Vitis vinifera VIT_11s0118g00420 – Heparanase-like protein 3 [F6HCH3]

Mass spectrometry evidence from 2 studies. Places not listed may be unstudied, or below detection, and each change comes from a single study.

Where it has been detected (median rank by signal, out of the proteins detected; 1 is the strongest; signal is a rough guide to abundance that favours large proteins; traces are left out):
- leaf petiole; #1500 of 3900 (1 study)
- leaf petiole (Vitis vinifera with Grapevine red blotch virus); #1900 of 4000 (1 study)

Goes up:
- veraison vs pre-veraison — berry mesocarp of Niagara Rosada grapevine — 7.3x (n=3)
- post-veraison vs pre-veraison — berry mesocarp of Niagara Rosada grapevine — 8.6x (n=3)